GSR (Glutathione reductase) in Macaca fascicularis

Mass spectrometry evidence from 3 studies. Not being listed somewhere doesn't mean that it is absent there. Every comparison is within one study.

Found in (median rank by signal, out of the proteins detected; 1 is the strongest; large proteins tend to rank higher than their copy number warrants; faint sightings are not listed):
  cerebral cortex; no. 720 of 5300 (1 study)
  spinal cord; no. 960 of 5200 (1 study)
  sperm; no. 560 of 1500 (1 study)

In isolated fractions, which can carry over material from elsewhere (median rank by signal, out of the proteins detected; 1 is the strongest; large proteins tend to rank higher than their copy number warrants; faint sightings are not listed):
  cerebral cortex, synaptosomes; no. 280 of 7900 (1 study)